Title: Melanocortin-2 receptor accessory protein (MRAP) in Homo sapiens

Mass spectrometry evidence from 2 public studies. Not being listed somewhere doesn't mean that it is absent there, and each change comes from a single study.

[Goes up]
adipocytes differentiated in culture from stromal vascular fraction cells of human subcutaneous adipose tissue; rosiglitazone vs solvent control: quantified only in rosiglitazone (n=7)
in vitro differentiated human SGBS adipocytes; rosiglitazone vs DMSO (4 days): 2.8× (n=4)
in vitro differentiated human SGBS adipocytes; 10 µM TBBPS vs DMSO (4 days): 2.1× (n=4)
in vitro differentiated human SGBS adipocytes; 10 µM TCBPS vs DMSO (4 days): 2× (n=4)
in vitro differentiated human SGBS adipocytes; rosiglitazone vs DMSO (8 days): 3.5× (n=3); this study has 2 more such comparisons

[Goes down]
in vitro differentiated human SGBS adipocytes; 10 µM TBBPA vs DMSO (8 days): 2.1× (n=4)